## Glycine max Phytocyanin domain-containing protein (LOC100306522) [C6SZQ8]

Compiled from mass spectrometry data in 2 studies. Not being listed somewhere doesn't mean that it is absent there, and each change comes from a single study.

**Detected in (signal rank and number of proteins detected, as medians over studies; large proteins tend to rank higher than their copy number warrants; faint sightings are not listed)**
root — #3100 of 5500 (1 study)
leaf — #3800 of 7200 (1 study)

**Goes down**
roots including hypocotyl of 4-day-old soybean seedlings, cultivar Enrei; flooding (2 days) vs non-flooded, in wild type: 4.2× (n=3)
roots including hypocotyl of 4-day-old soybean seedlings, flooding-tolerant mutant line; flooding (2 days) vs non-flooded, in mutant line: 2.4× (n=3)